# Mus musculus Dynlt1a (Dynein light chain Tctex-type 1)

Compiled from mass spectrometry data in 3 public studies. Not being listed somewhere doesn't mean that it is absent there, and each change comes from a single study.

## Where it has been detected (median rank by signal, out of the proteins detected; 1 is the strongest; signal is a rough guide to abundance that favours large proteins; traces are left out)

Th2 cells — rank 3300 of 7100 (1 study)
intestine — rank 2700 of 4500 (1 study)

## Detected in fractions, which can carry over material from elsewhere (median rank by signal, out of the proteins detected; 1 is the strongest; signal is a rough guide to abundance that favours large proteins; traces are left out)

brain microvessels, microvascular fragments — rank 1500 of 9100 (1 study)